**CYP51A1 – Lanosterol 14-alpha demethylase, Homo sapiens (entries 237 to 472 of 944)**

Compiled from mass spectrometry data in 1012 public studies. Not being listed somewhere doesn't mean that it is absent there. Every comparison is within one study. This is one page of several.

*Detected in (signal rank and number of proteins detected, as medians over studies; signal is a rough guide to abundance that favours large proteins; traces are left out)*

* HEL92.1.7 cells  no. 1800 of 5800 (1 study)
* HEK293T cells (Homo sapiens with Severe acute respiratory syndrome coronavirus 2)  no. 1700 of 5200 (1 study)
* iPSC-derived myoblasts  no. 1800 of 5700 (1 study)
* D283 Med cells  no. 2300 of 9600 (1 study)
* adrenal gland  no. 1900 of 6300 (3 studies, 1300 to 2000)
* skin  no. 1600 of 4700 (5 studies, 1100 to 3600)
* PC-3 cells  no. 1800 of 5800 (10 studies, middle half 1600 to 1900)
* OCI-AML2 cells  no. 1700 of 5200 (2 studies, 1500 to 1900)
* Hs 578T cells  no. 1800 of 5800 (1 study)
* THP-1 macrophages (Homo sapiens with Vaccinia virus)  no. 2000 of 7200 (1 study)
* T-REx-293 cells  no. 2000 of 7100 (2 studies, 1900 to 2100)
* medulloblastoma  no. 2100 of 7700 (2 studies, 1800 to 2400)
* Huh7 cells (Homo sapiens with Poliovirus)  no. 1000 of 1800 (1 study)
* glioblastoma cells  no. 2000 of 6800 (4 studies, 1400 to 3200)
* HepaRG cells  no. 1100 of 2300 (2 studies, 940 to 1300)
* KG-1a cells  no. 1900 of 6000 (1 study)
* NB4 cells  no. 1900 of 6000 (1 study)
* lung adenocarcinoma cells  no. 2000 of 7100 (2 studies, 1800 to 2300)
* esophagus  no. 1900 of 5800 (3 studies, 530 to 2200)
* MRC-5 cells  no. 1700 of 4700 (2 studies, 1300 to 2100)
* RPE1 cells  no. 1600 of 4600 (3 studies, 1400 to 1900)
* HaCaT cells (Homo sapiens with Human alphaherpesvirus 1)  no. 1900 of 5800 (1 study)
* hTERT RPE-1 cells  no. 2100 of 7100 (3 studies, 1500 to 4000)
* fibroblasts (Homo sapiens with human cytomegalovirus)  no. 2000 of 6600 (1 study)
* cancer-associated fibroblasts  no. 2000 of 6700 (2 studies, 1700 to 2300)
* Huh7 xenograft tumor (Homo sapiens with Mus musculus)  no. 1600 of 4400 (1 study)
* HFFF2 cells  no. 2000 of 6700 (1 study)
* SK-HEP-1 cells  no. 1500 of 3600 (1 study)
* IGROV1 cells  no. 1800 of 5200 (1 study)
* breast cell lines  no. 1200 of 2300 (1 study)
* ERα-CALUX cells  no. 1700 of 4700 (1 study)
* iPSC-derived macrophages  no. 1800 of 5300 (3 studies, 1100 to 2600)
* HFFF2 cells (Homo sapiens with Human betaherpesvirus 5)  no. 2100 of 6800 (1 study)
* Huh7 cells (Homo sapiens with Zika virus)  no. 1100 of 1800 (1 study)
* RPMI-8226 cells  no. 2000 of 6200 (2 studies, 1900 to 2100)
* HT-1080 cells  no. 1700 of 4600 (4 studies, 950 to 2000)
* SKOV3-IP1 cells  no. 2000 of 6300 (1 study)
* SNU-387 cells  no. 2000 of 6300 (2 studies, 1800 to 2200)
* HT-29 cells  no. 2300 of 8300 (4 studies, 1900 to 3200)
* NIH:OVCAR-3 cells  no. 1800 of 4900 (1 study)
* BT12 cells  no. 1200 of 2400 (1 study)
* iPSC-derived cardiomyocytes  no. 2000 of 6000 (5 studies, 1600 to 2300)
* bronchial epithelial cells  no. 1700 of 4600 (2 studies, 570 to 2900)
* SK-BR-3 cells  no. 1700 of 4400 (2 studies, 1400 to 1900)
* SUM159PT cells  no. 1900 of 5600 (4 studies, 1500 to 2800)
* iPSC-derived microglia  no. 2100 of 6500 (1 study)
* trophectoderm stem cells  no. 1400 of 3000 (1 study)
* HCT116 cells  no. 1900 of 5600 (30 studies, middle half 1600 to 2400)
* SK-MEL-147 cells  no. 2300 of 8000 (1 study)
* epidermal keratinocytes  no. 1500 of 3400 (2 studies, 1100 to 1900)
* MRC-5 cells (Homo sapiens with Simian adenovirus Y25 with Severe acute respiratory syndrome coronavirus 2)  no. 2000 of 5900 (1 study)
* Mast97 cells  no. 2400 of 8700 (1 study)
* C1R cells  no. 1200 of 2200 (1 study)
* HFF-1 cells  no. 1900 of 5400 (3 studies, 1200 to 2100)
* OMM2.5 cells  no. 1500 of 3400 (1 study)
* SK-MEL-28 cells  no. 2200 of 7000 (2 studies, 1100 to 3200)
* cortical plate  no. 1300 of 2600 (1 study)
* RPTEC/TERT1 cells  no. 1600 of 4000 (1 study)
* VL-17A cells  no. 2000 of 6100 (1 study)
* AsPC-1 cells  no. 1700 of 4000 (3 studies, 1500 to 1800)
* pancreatic stellate cells  no. 1700 of 4200 (1 study)
* A549-ACE2 cells  no. 2000 of 5700 (3 studies, 1600 to 2600)
* tumor pericytes  no. 2000 of 5600 (1 study)
* Patu-T cells  no. 1400 of 2800 (1 study)
* LNCaP AI cells  no. 2200 of 6700 (1 study)
* HUVEC-CS cells  no. 2100 of 5900 (1 study)
* BxPC-3 cells  no. 1600 of 3400 (2 studies, 1500 to 1600)
* EBC-1 cells  no. 2300 of 7100 (1 study)
* A549-ACE2 cells (Homo sapiens with Severe acute respiratory syndrome-related coronavirus)  no. 2000 of 5700 (1 study)
* WI-38 cells  no. 1400 of 2500 (1 study)
* LM2 cells  no. 2300 of 7400 (1 study)
* LN-229 cells  no. 1200 of 2000 (2 studies, 520 to 1900)
* LS1034 cells  no. 2400 of 7900 (1 study)
* LS180 cells  no. 2800 of 11000 (1 study)
* ReN-derived astrocytes  no. 1300 of 2300 (1 study)
* MDA-MB-468 cells  no. 2100 of 6200 (4 studies, 1300 to 3100)
* LP-1 cells  no. 2500 of 8100 (1 study)
* Capan-2 cells  no. 1900 of 4900 (1 study)
* stratum corneum  no. 1600 of 3500 (1 study)
* OPM-2 cells  no. 2500 of 8100 (1 study)
* acute myeloid leukemia cells  no. 1800 of 4300 (1 study)
* SiHa cells (Homo sapiens with Human papillomavirus type 16)  no. 1700 of 3900 (1 study)
* Ramos cells  no. 1900 of 4500 (3 studies, 1700 to 2600)
* esophageal epithelium  no. 1400 of 2500 (1 study)
* HFFF-TERT fibroblasts  no. 2300 of 6900 (2 studies, 2000 to 2600)
* SU.86.86 cells  no. 2500 of 7900 (1 study)
* A549 cells  no. 2300 of 6500 (24 studies, middle half 1900 to 2500)
* foreskin fibroblasts  no. 1500 of 3000 (3 studies, 940 to 2000)
* TIG-3 cells  no. 2300 of 6700 (1 study)
* U937 cells  no. 2200 of 5800 (5 studies, 1400 to 2400)
* HL-60 cells  no. 2100 of 5400 (3 studies, 870 to 3600)
* aortic endothelial cells  no. 2200 of 6100 (2 studies, 1400 to 3000)
* H441 cells  no. 2500 of 7600 (3 studies, 1600 to 2900)
* A549 cells (Homo sapiens with Simian adenovirus Y25 with Severe acute respiratory syndrome coronavirus 2)  no. 2300 of 6400 (1 study)
* hepatocyte-like cells  no. 1600 of 3300 (1 study)
* melanoma  no. 2500 of 7300 (3 studies, 860 to 3200)
* intracellular in epithelial cells (Pseudomonas aeruginosa with Homo sapiens)  no. 1900 of 4200 (1 study)
* SCC13 cells  no. 1900 of 4400 (1 study)
* cardiac fibroblasts  no. 1800 of 3900 (1 study)
* HFFF-TERT fibroblasts (Homo sapiens with Human betaherpesvirus 5)  no. 2400 of 7000 (2 studies, 1500 to 3300)
* BEAS-2B cells  no. 2100 of 5100 (2 studies, 1700 to 2400)
* renal proximal tubular epithelial cells (Homo sapiens with BK polyomavirus)  no. 2500 of 7500 (1 study)
* giant cell tumor of bone cells  no. 2400 of 7000 (1 study)
* C-28/I2 cells  no. 1800 of 3800 (1 study)
* OCI-AML3 cells  no. 1900 of 4300 (3 studies, 440 to 2800)
* AML cells  no. 2200 of 5800 (4 studies, 1600 to 3500)
* SK-N-BE(2)-C cells  no. 2000 of 4700 (1 study)
* pancreatic tumor  no. 2700 of 8200 (2 studies, 2400 to 2900)
* MDA-MB-231 cells  no. 2000 of 4900 (29 studies, middle half 1400 to 2900)
* KGN cells  no. 1900 of 4100 (3 studies, 1600 to 2500)
* SU-DIPGXIII cells  no. 1500 of 2600 (1 study)
* liver metastasis  no. 2500 of 7000 (1 study)
* A549-hACE2 cells  no. 2400 of 6700 (1 study)
* Kasumi-1 cells  no. 2300 of 5900 (1 study)
* amniotic fluid cells  no. 1500 of 2700 (1 study)
* Ewing sarcoma cells  no. 2500 of 7300 (1 study)
* WM-266-4 cells  no. 1500 of 2500 (1 study)
* 451Lu cells  no. 1900 of 4000 (1 study)
* OV81.2 cells  no. 2500 of 7200 (1 study)
* urothelial tumor cells  no. 1800 of 3700 (1 study)
* ES-2 cells  no. 2100 of 4800 (1 study)
* MKN cells  no. 1400 of 2200 (1 study)
* cancer cell lines  no. 2500 of 6900 (2 studies, 2200 to 2800)
* ChiPS4 cells  no. 1900 of 3900 (1 study)
* blastocyst  no. 2300 of 5800 (1 study)
* skin fibroblasts  no. 2000 of 4300 (6 studies, 1500 to 2900)
* PC-3 and PC-3M cells  no. 1500 of 2600 (1 study)
* renal proximal tubular epithelial cells  no. 2600 of 7500 (1 study)
* T47D cells  no. 2300 of 5700 (4 studies, 1800 to 2900)
* TEX cells  no. 2500 of 6800 (1 study)
* HaCaT cells  no. 2600 of 7100 (4 studies, 1800 to 3300)
* EGI-1 cells  no. 2300 of 5800 (1 study)
* H4 cells  no. 2200 of 5100 (1 study)
* RT-112 cells  no. 1500 of 2600 (1 study)
* T2 cells  no. 2100 of 4700 (1 study)
* KMS-34 cells  no. 2100 of 4700 (1 study)
* K029A cells  no. 2500 of 6600 (1 study)
* kidney cortex  no. 2400 of 6200 (1 study)
* bone marrow plasma cells  no. 2400 of 5900 (1 study)
* A549-ACE2 cells (Homo sapiens with Severe acute respiratory syndrome coronavirus 2)  no. 2300 of 5700 (3 studies, 1700 to 3500)
* SK-OV-3 cells  no. 2100 of 4900 (2 studies, 1900 to 2300)
* bone marrow mesenchymal stromal cells  no. 2100 of 4800 (2 studies, 1900 to 2400)
* HPNE cells  no. 2200 of 4900 (1 study)
* SW48 cells  no. 1800 of 3400 (1 study)
* aortic smooth muscle cells  no. 2300 of 5300 (1 study)
* trophoblast stem cells  no. 2300 of 5200 (2 studies, 2000 to 2600)
* HFFF-TERT fibroblasts (Homo sapiens with Vaccinia virus)  no. 2600 of 6900 (2 studies, 2400 to 2800)
* HSMM-C3 cells  no. 2000 of 4100 (1 study)
* HUVEC  no. 2500 of 6500 (5 studies, 2000 to 3000)
* colon mucosa  no. 2100 of 4600 (2 studies, 2100 to 2200)
* MCF7-TR cells  no. 1800 of 3100 (1 study)
* MCF-7 cells  no. 2200 of 5000 (25 studies, middle half 1400 to 2500)
* SW1990 cells  no. 2700 of 7000 (1 study)
* HEK293A cells  no. 2100 of 4400 (1 study)
* HBEC3-KT cells  no. 2200 of 4600 (1 study)
* UT-7 cells  no. 2500 of 5900 (1 study)
* PNT1A cells  no. 2300 of 5300 (1 study)
* A549-hACE2 cells (Homo sapiens with Severe acute respiratory syndrome coronavirus 2)  no. 2600 of 6700 (1 study)
* A549 cells (Homo sapiens with Severe acute respiratory syndrome coronavirus 2)  no. 2500 of 6000 (2 studies, 2300 to 2700)
* RC-K8 cells  no. 2900 of 7800 (1 study)
* liver endothelial cells  no. 3000 of 8400 (1 study)
* SEM cells  no. 2900 of 8100 (1 study)
* pluripotent stem cell-derived neurons  no. 2100 of 4100 (1 study)
* NCI-H1975 cells  no. 2900 of 7900 (1 study)
* lung  no. 2500 of 5800 (5 studies, 1800 to 3900)
* colorectal tumor  no. 2600 of 6100 (3 studies, 1600 to 2700)
* DAOY cells  no. 2500 of 5900 (2 studies, 2300 to 2800)
* 92-1 cells  no. 1800 of 2900 (1 study)
* double-positive cells  no. 2500 of 5800 (1 study)
* monocyte-derived macrophages  no. 2500 of 5700 (4 studies, 2100 to 3900)
* synovial fibroblasts  no. 2600 of 6000 (1 study)
* breast tumor  no. 2500 of 5700 (2 studies, 1300 to 3700)
* NALM-6 cells  no. 3000 of 8100 (1 study)
* KM12L4a cells  no. 2500 of 5600 (1 study)
* SW620 cells  no. 2800 of 6800 (3 studies, 2500 to 4100)
* OECM-1 cells  no. 2800 of 6700 (1 study)
* telencephalic organoids  no. 2600 of 5900 (1 study)
* LGG275 astrocytoma cells  no. 2500 of 5300 (1 study)
* pancreatic neuroendocrine neoplasm  no. 2800 of 7000 (1 study)
* meibomian gland carcinoma cells  no. 2100 of 3800 (1 study)
* T cells  no. 2300 of 4400 (5 studies, 790 to 2800)
* bronchoalveolar lavage fluid  no. 2300 of 4600 (1 study)
* craniopharyngioma  no. 2500 of 5300 (1 study)
* ACHN cells  no. 2000 of 3400 (1 study)
* skin tumor  no. 2800 of 6500 (1 study)
* kidney  no. 2500 of 5400 (2 studies, 2400 to 2700)
* K562 cells  no. 2800 of 6500 (18 studies, middle half 1800 to 3100)
* cytotrophoblast progenitor cells  no. 1900 of 2900 (1 study)
* mesangial cells  no. 2900 of 6800 (1 study)
* WPMY-1 cells  no. 1900 of 3100 (1 study)
* coronary artery smooth muscle cells  no. 2100 of 3600 (2 studies, 2000 to 2200)
* brain endothelial cells  no. 3200 of 8500 (1 study)
* brain microvascular endothelial cells  no. 2400 of 4900 (5 studies, 1300 to 3100)
* iPSC-derived podocytes  no. 2000 of 3400 (1 study)
* HK-2 cells  no. 2400 of 4600 (2 studies, 1900 to 2900)
* metastatic pancreatic ductal adenocarcinoma tumor  no. 2900 of 7000 (1 study)
* KM12 cells  no. 2600 of 5500 (2 studies, 1700 to 3500)
* BJ-5ta cells  no. 2800 of 6400 (1 study)
* mesenchymal stem cells  no. 2400 of 4800 (4 studies, 1600 to 3500)
* RS4;11 cells  no. 2700 of 5800 (1 study)
* dermal lymphatic endothelial cells  no. 2400 of 4600 (1 study)
* DKFZ-BT40 cells  no. 2600 of 5600 (1 study)
* NCI-H23 cells  no. 2700 of 6100 (2 studies, 2200 to 3300)
* A549 cells (Homo sapiens with Influenza A virus)  no. 3000 of 7100 (4 studies, 2500 to 3500)
* rectal cancer  no. 2200 of 4000 (1 study)
* KBM-7 cells  no. 3100 of 7500 (1 study)
* blood outgrowth endothelial cells  no. 3200 of 8300 (1 study)
* frontal lobe  no. 1900 of 3000 (1 study)
* stem cell-derived cardiomyocyte aggregates  no. 2200 of 4000 (1 study)
* neurons  no. 2700 of 5800 (1 study)
* THP-1 cells  no. 2700 of 5900 (10 studies, middle half 2300 to 3100)
* Panc-1 cells  no. 2900 of 6600 (5 studies, 2000 to 3500)
* cardiac organoids  no. 2600 of 5200 (2 studies, 1400 to 3800)
* A375R cells  no. 2700 of 5600 (1 study)
* MM.1S cells  no. 2700 of 5900 (5 studies, 1600 to 3700)
* H460 cells  no. 2900 of 6500 (1 study)
* HEK293 Flp-In cells  no. 3300 of 8400 (1 study)
* mobilized peripheral blood CD34+ cells  no. 3300 of 8300 (1 study)
* iPSC-derived neuronal cells  no. 3200 of 7600 (1 study)
* BLM cells  no. 3200 of 7700 (1 study)
* OVCAR-8 cells  no. 2900 of 6300 (2 studies, 2800 to 3000)
* lymphoma cell lines  no. 3500 of 9100 (1 study)
* LOUCY cells  no. 2200 of 3600 (1 study)
* THP-1 macrophages  no. 2600 of 5200 (6 studies, 1900 to 3400)
* midbrain organoids  no. 2400 of 4400 (2 studies, 1600 to 3300)
* SIG-M5 cells  no. 2800 of 5800 (1 study)
* skeletal muscle myotubes  no. 2100 of 3300 (1 study)
* stem cell-derived islets  no. 2500 of 4700 (1 study)
* lung microvascular endothelial cells  no. 2500 of 4600 (1 study)
* EOL-1 cells  no. 2800 of 5900 (1 study)
* A1847 cells  no. 2500 of 4400 (1 study)
* skin organoid epidermis  no. 3100 of 7100 (1 study)
* ovarian tumor  no. 3200 of 7300 (3 studies, 2900 to 4500)
* bronchial epithelial cells (Homo sapiens with Severe acute respiratory syndrome coronavirus 2)  no. 2700 of 5400 (1 study)
* brain organoids (Homo sapiens with Oropouche virus)  no. 2700 of 5200 (1 study)
* pancreatic stroma  no. 2700 of 5300 (1 study)